**Homo sapiens DYRK4 Dual specificity tyrosine-phosphorylation-regulated kinase 4 [Q9NR20]**

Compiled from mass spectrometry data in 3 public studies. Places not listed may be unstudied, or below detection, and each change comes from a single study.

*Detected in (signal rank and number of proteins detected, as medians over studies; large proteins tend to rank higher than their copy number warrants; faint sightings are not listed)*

heart [no. 1300 of 2000 (1 study)]

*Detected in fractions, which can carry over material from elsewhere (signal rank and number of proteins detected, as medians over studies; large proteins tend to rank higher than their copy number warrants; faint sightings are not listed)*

angular gyrus, sarkosyl-insoluble fraction [no. 340 of 4000 (1 study)]

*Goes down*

human ASC/TERT1 adipose-derived mesenchymal stem cells carrying an empty vector | osteogenic induction for 14 days vs growth medium (day 0), mock control cells | 2.3× (n=3)
human ASC/TERT1 adipose-derived mesenchymal stem cells carrying a control shRNA vector | osteogenic induction for 14 days vs growth medium (day 0), control shRNA cells | 4.3× (n=3)